tsr-1 (Transporter of SR proteins), Caenorhabditis elegans

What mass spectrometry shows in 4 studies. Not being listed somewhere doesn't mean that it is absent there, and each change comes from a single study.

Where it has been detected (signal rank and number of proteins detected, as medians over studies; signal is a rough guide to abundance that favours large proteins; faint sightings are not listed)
• young adult; #2000 of 5400 (1 study)
• whole organism; #3200 of 4900 (2 studies, 2600 to 3700)
• whole animal; #4000 of 6000 (1 study)

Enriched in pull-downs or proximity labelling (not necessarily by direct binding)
• UFD-3 TurboID pull-down vs no TurboID control [streptavidin pull-downs from Caenorhabditis elegans worms]: 8.3× (n=3)